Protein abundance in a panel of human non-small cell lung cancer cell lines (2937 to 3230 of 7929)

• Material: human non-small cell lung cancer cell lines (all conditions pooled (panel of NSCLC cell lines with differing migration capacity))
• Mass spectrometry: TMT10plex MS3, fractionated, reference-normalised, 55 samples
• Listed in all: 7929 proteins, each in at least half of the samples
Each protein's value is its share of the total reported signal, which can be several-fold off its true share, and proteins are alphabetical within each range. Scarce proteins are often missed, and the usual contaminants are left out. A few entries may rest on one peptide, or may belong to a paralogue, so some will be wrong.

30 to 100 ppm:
AACS (Acetoacetyl-CoA synthetase) [Q86V21]; ACP6 (Lysophosphatidic acid phosphatase type 6) [Q9NPH0]; ADAM10 (Disintegrin and metalloproteinase domain-containing protein 10) [O14672]; AGK (Acylglycerol kinase, mitochondrial) [Q53H12]; AHCTF1 (Protein ELYS) [Q8WYP5]; ALDH5A1 (Succinate-semialdehyde dehydrogenase, mitochondrial) [P51649]; AP1G2 (AP-1 complex subunit gamma-like 2) [O75843]; AP1M2 (AP-1 complex subunit mu-2) [Q9Y6Q5].
APP (Amyloid-beta precursor protein) [P05067]; AQR (RNA helicase aquarius) [O60306]; ARAP1 (Arf-GAP with Rho-GAP domain, ANK repeat and PH domain-containing protein 1) [Q96P48]; ARF5 (ADP-ribosylation factor 5) [P84085]; ARHGAP29 (Rho GTPase-activating protein 29) [Q52LW3]; ARHGAP5 (Rho GTPase-activating protein 5) [Q13017]; ARHGEF5 (Rho guanine nucleotide exchange factor 5) [Q12774]; ARIH2 (E3 ubiquitin-protein ligase ARIH2) [O95376].
ARMCX3 (Armadillo repeat-containing X-linked protein 3) [Q9UH62]; ATP1B1 (Sodium/potassium-transporting ATPase subunit beta-1) [P05026]; ATP1B3 (Sodium/potassium-transporting ATPase subunit beta-3) [P54709]; ATPAF1 (ATP synthase mitochondrial F1 complex assembly factor 1) [Q5TC12]; ATRX (Transcriptional regulator ATRX) [P46100]; AVL9 (Late secretory pathway protein AVL9 homolog) [Q8NBF6]; BAZ1B (Tyrosine-protein kinase BAZ1B) [Q9UIG0]; BCKDHB (2-oxoisovalerate dehydrogenase subunit beta, mitochondrial) [P21953].
BCL10 (B-cell lymphoma/leukemia 10) [O95999]; BCL9L (B-cell CLL/lymphoma 9-like protein) [Q86UU0]; BCR (Breakpoint cluster region protein) [P11274]; BPHL (Serine hydrolase BPHL) [Q86WA6]; BRAT1 (Integrator complex assembly factor BRAT1) [Q6PJG6]; BTAF1 (TATA-binding protein-associated factor 172) [O14981]; BTF3L4 (Transcription factor BTF3 homolog 4) [Q96K17]; C11orf98 (Uncharacterized protein C11orf98) [E9PRG8].
CAMSAP2 (Calmodulin-regulated spectrin-associated protein 2) [Q08AD1]; CARMIL1 (F-actin-uncapping protein LRRC16A) [Q5VZK9]; CASKIN2 (Caskin-2) [Q8WXE0]; CASP6 (Caspase-6) [P55212]; CBL (E3 ubiquitin-protein ligase CBL) [P22681]; CCDC134 (Coiled-coil domain-containing protein 134) [Q9H6E4]; CCDC91 (Coiled-coil domain-containing protein 91) [Q7Z6B0]; CD2BP2 (CD2 antigen cytoplasmic tail-binding protein 2) [O95400].
CDC123 (Translation initiation factor eIF2 assembly protein) [O75794]; CEP55 (Centrosomal protein of 55 kDa) [Q53EZ4]; CERT1 (Ceramide transfer protein) [Q9Y5P4]; COA7 (Cytochrome c oxidase assembly factor 7) [Q96BR5]; COG5 (Conserved oligomeric Golgi complex subunit 5) [Q9UP83]; COPS8 (COP9 signalosome complex subunit 8) [Q99627]; COQ5 (2-methoxy-6-polyprenyl-1,4-benzoquinol methylase, mitochondrial) [Q5HYK3]; CRYBG3 (Very large A-kinase anchor protein) [Q68DQ2].
CYB5R3 (NADH-cytochrome b5 reductase 3) [P00387]; CYHR1 [Q6ZMK1]; DBR1 (Lariat debranching enzyme) [Q9UK59]; DCAF13 (DDB1- and CUL4-associated factor 13) [Q9NV06]; DCAF8 (DDB1- and CUL4-associated factor 8) [Q5TAQ9]; DCPS (m7GpppX diphosphatase) [Q96C86]; DCTN5 (Dynactin subunit 5) [Q9BTE1]; DCUN1D5 (DCN1-like protein 5) [Q9BTE7].
DDB2 (DNA damage-binding protein 2) [Q92466]; DDX51 (ATP-dependent RNA helicase DDX51) [Q8N8A6]; DENR (Density-regulated protein) [O43583]; DHCR7 (7-dehydrocholesterol reductase) [Q9UBM7]; DHODH (Dihydroorotate dehydrogenase (quinone), mitochondrial) [Q02127]; DNAH10 (Dynein axonemal heavy chain 10) [Q8IVF4]; DPP7 (Dipeptidyl peptidase 2) [Q9UHL4]; DTNBP1 (Dysbindin) [Q96EV8].
DUSP3 (Dual specificity protein phosphatase 3) [P51452]; EDC3 (Enhancer of mRNA-decapping protein 3) [Q96F86]; EED (Polycomb protein EED) [O75530]; EEF2K (Eukaryotic elongation factor 2 kinase) [O00418]; EFEMP1 (EGF-containing fibulin-like extracellular matrix protein 1) [Q12805]; EIF4ENIF1 (Eukaryotic translation initiation factor 4E transporter) [Q9NRA8]; ELP3 (Elongator complex protein 3) [Q9H9T3]; EMSY (BRCA2-interacting transcriptional repressor EMSY) [Q7Z589].
EPHA2 (Ephrin type-A receptor 2) [P29317]; EPN1 (Epsin-1) [Q9Y6I3]; ERCC6L (DNA excision repair protein ERCC-6-like) [Q2NKX8]; ETFDH (Electron transfer flavoprotein-ubiquinone oxidoreductase, mitochondrial) [Q16134]; EXOSC2 (Exosome complex component RRP4) [Q13868]; FANCI (Fanconi anemia group I protein) [Q9NVI1]; FBXO2 (F-box only protein 2) [Q9UK22]; FHIP2A (FHF complex subunit HOOK interacting protein 2A) [Q5W0V3].
FHOD1 (FH1/FH2 domain-containing protein 1) [Q9Y613]; FRG1 (Protein FRG1) [Q14331]; GALNT7 (N-acetylgalactosaminyltransferase 7) [Q86SF2]; GATC (Glutamyl-tRNA(Gln) amidotransferase subunit C, mitochondrial) [O43716]; GCC1 (GRIP and coiled-coil domain-containing protein 1) [Q96CN9]; GDA (Guanine deaminase) [Q9Y2T3]; GFM2 (Ribosome-releasing factor 2, mitochondrial) [Q969S9]; GIT2 (ARF GTPase-activating protein GIT2) [Q14161].
GNAQ (Guanine nucleotide-binding protein G(q) subunit alpha) [P50148]; GOPC (Golgi-associated PDZ and coiled-coil motif-containing protein) [Q9HD26]; GPALPP1 (GPALPP motifs-containing protein 1) [Q8IXQ4]; GPATCH11 (G patch domain-containing protein 11) [Q8N954]; GSDMD (Gasdermin-D) [P57764]; GSDME (Gasdermin-E) [O60443]; GSE1 (Genetic suppressor element 1) [Q14687]; GSK3A (Glycogen synthase kinase-3 alpha) [P49840].
GSTZ1 (Maleylacetoacetate isomerase) [O43708]; GTF2A2 (Transcription initiation factor IIA subunit 2) [P52657]; GTF3C2 (General transcription factor 3C polypeptide 2) [Q8WUA4]; H1-5 (Histone H1.5) [P16401]; HELZ (Probable helicase with zinc finger domain) [P42694]; HLTF (Helicase-like transcription factor) [Q14527]; HMOX2 (Heme oxygenase 2) [P30519]; HOOK1 (Protein Hook homolog 1) [Q9UJC3].
HOOK3 (Protein Hook homolog 3) [Q86VS8]; HSD17B11 (Estradiol 17-beta-dehydrogenase 11) [Q8NBQ5]; HSP90AB4P (Putative heat shock protein HSP 90-beta 4) [Q58FF6]; IGFBP3 (Insulin-like growth factor-binding protein 3) [P17936]; IKBKB (Inhibitor of nuclear factor kappa-B kinase subunit beta) [O14920]; IMP4 (U3 small nucleolar ribonucleoprotein protein IMP4) [Q96G21]; IMPDH1 (Inosine-5'-monophosphate dehydrogenase 1) [P20839]; IQGAP3 (Ras GTPase-activating-like protein IQGAP3) [Q86VI3].
IRAK4 (Interleukin-1 receptor-associated kinase 4) [Q9NWZ3]; IREB2 (Iron-responsive element-binding protein 2) [P48200]; IRF3 (Interferon regulatory factor 3) [Q14653]; ISCA2 (Iron-sulfur cluster assembly 2 homolog, mitochondrial) [Q86U28]; ITGB5 (Integrin beta-5) [P18084]; ITGB6 (Integrin beta-6) [P18564]; KANK2 (KN motif and ankyrin repeat domain-containing protein 2) [Q63ZY3]; KAT7 (Histone acetyltransferase KAT7) [O95251].
KNTC1 (Kinetochore-associated protein 1) [P50748]; KPNA1 (Importin subunit alpha-5) [P52294]; KRI1 (Protein KRI1 homolog) [Q8N9T8]; L3HYPDH (Trans-3-hydroxy-L-proline dehydratase) [Q96EM0]; LBR (Delta(14)-sterol reductase LBR) [Q14739]; LLGL1 (Lethal(2) giant larvae protein homolog 1) [Q15334]; LLPH (Protein LLP homolog) [Q9BRT6]; LZIC (Protein LZIC) [Q8WZA0].
LZTFL1 (Leucine zipper transcription factor-like protein 1) [Q9NQ48]; MAPK13 (Mitogen-activated protein kinase 13) [O15264]; MAPKAPK5 (MAP kinase-activated protein kinase 5) [Q8IW41]; MAPT (Microtubule-associated protein tau) [P10636]; MED10 (Mediator of RNA polymerase II transcription subunit 10) [Q9BTT4]; MINPP1 (Multiple inositol polyphosphate phosphatase 1) [Q9UNW1]; MIPEP (Mitochondrial intermediate peptidase) [Q99797]; MLKL (Mixed lineage kinase domain-like protein) [Q8NB16].
MOB4 (MOB-like protein phocein) [Q9Y3A3]; MOCS2 (Molybdopterin synthase sulfur carrier subunit) [O96033]; MPG (DNA-3-methyladenine glycosylase) [P29372]; MRPL10 (Large ribosomal subunit protein uL10m) [Q7Z7H8]; MRPL18 (Large ribosomal subunit protein uL18m) [Q9H0U6]; MRPL40 (Large ribosomal subunit protein mL40) [Q9NQ50]; MRPL41 (Large ribosomal subunit protein mL41) [Q8IXM3]; MRPS26 (Small ribosomal subunit protein mS26) [Q9BYN8].
MRTFB (Myocardin-related transcription factor B) [Q9ULH7]; MTCL1 (Microtubule cross-linking factor 1) [Q9Y4B5]; MTPAP (Poly(A) RNA polymerase, mitochondrial) [Q9NVV4]; MYCBP2 (E3 ubiquitin-protein ligase MYCBP2) [O75592]; NCK1 (SH2/SH3 adapter protein NCK1) [P16333]; NCOA3 (Nuclear receptor coactivator 3) [Q9Y6Q9]; NDE1 (Nuclear distribution protein nudE homolog 1) [Q9NXR1]; NDUFA12 (NADH dehydrogenase [ubiquinone] 1 alpha subcomplex subunit 12) [Q9UI09].
NDUFA5 (NADH dehydrogenase [ubiquinone] 1 alpha subcomplex subunit 5) [Q16718]; NDUFA7 (NADH dehydrogenase [ubiquinone] 1 alpha subcomplex subunit 7) [O95182]; NDUFB11 (NADH dehydrogenase [ubiquinone] 1 beta subcomplex subunit 11, mitochondrial) [Q9NX14]; NDUFB3 (NADH dehydrogenase [ubiquinone] 1 beta subcomplex subunit 3) [O43676]; NES (Nestin) [P48681]; NFIC (Nuclear factor 1 C-type) [P08651]; NIBAN1 (Protein Niban 1) [Q9BZQ8]; NIFK (MKI67 FHA domain-interacting nucleolar phosphoprotein) [Q9BYG3].
NKIRAS2 (NF-kappa-B inhibitor-interacting Ras-like protein 2) [Q9NYR9]; NMES1 (Normal mucosa of esophagus-specific gene 1 protein) [Q9C002]; NMRAL1 (NmrA-like family domain-containing protein 1) [Q9HBL8]; NOC4L (Nucleolar complex protein 4 homolog) [Q9BVI4]; NOPCHAP1 (NOP protein chaperone 1) [Q8N5I9]; NRBP1 (Nuclear receptor-binding protein) [Q9UHY1]; NRCAM (Neuronal cell adhesion molecule) [Q92823]; NT5C3A (Cytosolic 5'-nucleotidase 3A) [Q9H0P0].
NTMT1 (N-terminal Xaa-Pro-Lys N-methyltransferase 1) [Q9BV86]; NUP210 (Nuclear pore membrane glycoprotein 210) [Q8TEM1]; OSBPL11 (Oxysterol-binding protein-related protein 11) [Q9BXB4]; OTULIN (Ubiquitin thioesterase otulin) [Q96BN8]; OVCA2 (Esterase OVCA2) [Q8WZ82]; PAFAH1B2 (Platelet-activating factor acetylhydrolase IB subunit alpha2) [P68402]; PDLIM4 (PDZ and LIM domain protein 4) [P50479]; PDXK (Pyridoxal kinase) [O00764].
PEG10 (Retrotransposon-derived protein PEG10) [Q86TG7]; PEX19 (Peroxisomal biogenesis factor 19) [P40855]; PHC2 (Polyhomeotic-like protein 2) [Q8IXK0]; PHF14 (PHD finger protein 14) [O94880]; PHLDA1 (Pleckstrin homology-like domain family A member 1) [Q8WV24]; PIH1D1 (PIH1 domain-containing protein 1) [Q9NWS0]; PKN1 (Serine/threonine-protein kinase N1) [Q16512]; PKP2 (Plakophilin-2) [Q99959].
PLCH1 (1-phosphatidylinositol 4,5-bisphosphate phosphodiesterase eta-1) [Q4KWH8]; PLEKHA2 (Pleckstrin homology domain-containing family A member 2) [Q9HB19]; PLEKHA5 (Pleckstrin homology domain-containing family A member 5) [Q9HAU0]; PML (Protein PML) [P29590]; PMS2 (Mismatch repair endonuclease PMS2) [P54278]; POLR1D (DNA-directed RNA polymerases I and III subunit RPAC2) [P0DPB6]; POLR1E (DNA-directed RNA polymerase I subunit RPA49) [Q9GZS1]; POLR2G (DNA-directed RNA polymerase II subunit RPB7) [P62487].
POLR2H (DNA-directed RNA polymerases I, II, and III subunit RPABC3) [P52434]; POLR3B (DNA-directed RNA polymerase III subunit RPC2) [Q9NW08]; POU2F2 (POU domain, class 2, transcription factor 2) [P09086]; PPAN (Suppressor of SWI4 1 homolog) [Q9NQ55]; PPIC (Peptidyl-prolyl cis-trans isomerase C) [P45877]; PPP4R3B (Serine/threonine-protein phosphatase 4 regulatory subunit 3B) [Q5MIZ7]; PPP6R1 (Serine/threonine-protein phosphatase 6 regulatory subunit 1) [Q9UPN7]; PRCP (Lysosomal Pro-X carboxypeptidase) [P42785].
PRSS23 (Serine protease 23) [O95084]; PSMG1 (Proteasome assembly chaperone 1) [O95456]; PUM3 (Pumilio homolog 3) [Q15397]; QKI (KH domain-containing RNA-binding protein QKI) [Q96PU8]; RABL6 (Rab-like protein 6) [Q3YEC7]; RANBP3 (Ran-binding protein 3) [Q9H6Z4]; RASAL2 (Ras GTPase-activating protein nGAP) [Q9UJF2]; RBBP9 (Serine hydrolase RBBP9) [O75884].
RBKS (Ribokinase) [Q9H477]; RBM34 (RNA-binding protein 34) [P42696]; RBM7 (RNA-binding protein 7) [Q9Y580]; RBPJ (Recombining binding protein suppressor of hairless) [Q06330]; RBX1 (E3 ubiquitin-protein ligase RBX1) [P62877]; RDH13 (Retinol dehydrogenase 13) [Q8NBN7]; REXO4 (RNA exonuclease 4) [Q9GZR2]; RFX5 (DNA-binding protein RFX5) [P48382].
RHPN2 (Rhophilin-2) [Q8IUC4]; RIF1 (Telomere-associated protein RIF1) [Q5UIP0]; RIPK2 (Receptor-interacting serine/threonine-protein kinase 2) [O43353]; RNF114 (E3 ubiquitin-protein ligase RNF114) [Q9Y508]; RPP25 (Ribonuclease P protein subunit p25) [Q9BUL9]; RPP38 (Ribonuclease P protein subunit p38) [P78345]; S100A9 (Protein S100-A9) [P06702]; SBF1 (Myotubularin-related protein 5) [O95248].
SCAF1 (Splicing factor, arginine/serine-rich 19) [Q9H7N4]; SCRN2 (Secernin-2) [Q96FV2]; SCYL2 (SCY1-like protein 2) [Q6P3W7]; SERPINB8 (Serpin B8) [P50452]; SH3BGRL3 (SH3 domain-binding glutamic acid-rich-like protein 3) [Q9H299]; SHPK (Sedoheptulokinase) [Q9UHJ6]; SLC1A5 (Neutral amino acid transporter B(0)) [Q15758]; SLC35B2 (Adenosine 3'-phospho 5'-phosphosulfate transporter 1) [Q8TB61].
SMARCB1 (SWI/SNF-related matrix-associated actin-dependent regulator of chromatin subfamily B member 1) [Q12824]; SMNDC1 (Survival of motor neuron-related-splicing factor 30) [O75940]; SPAG5 (Sperm-associated antigen 5) [Q96R06]; SPC25 (Kinetochore protein Spc25) [Q9HBM1]; SPECC1 (Cytospin-B) [Q5M775]; SRXN1 (Sulfiredoxin-1) [Q9BYN0]; SSR4 (Translocon-associated protein subunit delta) [P51571]; STK10 (Serine/threonine-protein kinase 10) [O94804].
SYNRG (Synergin gamma) [Q9UMZ2]; TAGLN (Transgelin) [Q01995]; TANC2 (Protein TANC2) [Q9HCD6]; TAPBP (Tapasin) [O15533]; TBCC (Tubulin-specific chaperone C) [Q15814]; TBK1 (Serine/threonine-protein kinase TBK1) [Q9UHD2]; TDP2 (Tyrosyl-DNA phosphodiesterase 2) [O95551]; TFCP2 (Alpha-globin transcription factor CP2) [Q12800].
TM9SF4 (Transmembrane 9 superfamily member 4) [Q92544]; TNPO2 (Transportin-2) [O14787]; TOM1 (Target of Myb1 membrane trafficking protein) [O60784]; TPP1 (Tripeptidyl-peptidase 1) [O14773]; TRAF2 (TNF receptor-associated factor 2) [Q12933]; TRAFD1 (TRAF-type zinc finger domain-containing protein 1) [O14545]; TRAPPC12 (Trafficking protein particle complex subunit 12) [Q8WVT3]; TRAPPC3 (Trafficking protein particle complex subunit 3) [O43617].
TRAPPC8 (Trafficking protein particle complex subunit 8) [Q9Y2L5]; TRIM16 (Tripartite motif-containing protein 16) [O95361]; TRIM4 (E3 ubiquitin-protein ligase TRIM4) [Q9C037]; TRIO (Triple functional domain protein) [O75962]; TRIR (Telomerase RNA component interacting RNase) [Q9BQ61]; TSC22D4 (TSC22 domain family protein 4) [Q9Y3Q8]; TTC12 (Tetratricopeptide repeat protein 12) [Q9H892]; TTC38 (Tetratricopeptide repeat protein 38) [Q5R3I4].
TTC5 (Tetratricopeptide repeat protein 5) [Q8N0Z6]; TUBB4A (Tubulin beta-4A chain) [P04350]; TUBGCP3 (Gamma-tubulin complex component 3) [Q96CW5]; TXNIP (Thioredoxin-interacting protein) [Q9H3M7]; UBL7 (Ubiquitin-like protein 7) [Q96S82]; UBQLN2 (Ubiquilin-2) [Q9UHD9]; UBR7 (Putative E3 ubiquitin-protein ligase UBR7) [Q8N806]; UTP3 (Something about silencing protein 10) [Q9NQZ2].
UTP6 (U3 small nucleolar RNA-associated protein 6 homolog) [Q9NYH9]; VAV2 (Guanine nucleotide exchange factor VAV2) [P52735]; VIRMA (Protein virilizer homolog) [Q69YN4]; VPS16 (Vacuolar protein sorting-associated protein 16 homolog) [Q9H269]; VPS35L (VPS35 endosomal protein-sorting factor-like) [Q7Z3J2]; VPS51 (Vacuolar protein sorting-associated protein 51 homolog) [Q9UID3]; WARS2 (Tryptophan--tRNA ligase, mitochondrial) [Q9UGM6]; WASHC4 (WASH complex subunit 4) [Q2M389].
WDR13 (WD repeat-containing protein 13) [Q9H1Z4]; WDR48 (WD repeat-containing protein 48) [Q8TAF3]; YIPF4 (Protein YIPF4) [Q9BSR8]; ZC2HC1A (Zinc finger C2HC domain-containing protein 1A) [Q96GY0]; ZC3H13 (Zinc finger CCCH domain-containing protein 13) [Q5T200]; ZFAND6 (AN1-type zinc finger protein 6) [Q6FIF0]; ZMPSTE24 (CAAX prenyl protease 1 homolog) [O75844]; ZMYM3 (Zinc finger MYM-type protein 3) [Q14202].
ZNF280C (Zinc finger protein 280C) [Q8ND82].

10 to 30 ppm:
ARHGEF12 (Rho guanine nucleotide exchange factor 12) [Q9NZN5]; CASP4 (Caspase-4) [P49662]; MGMT (Methylated-DNA--protein-cysteine methyltransferase) [P16455]; NME7 (Nucleoside diphosphate kinase homolog 7) [Q9Y5B8]; POLR1G (DNA-directed RNA polymerase I subunit RPA34) [O15446].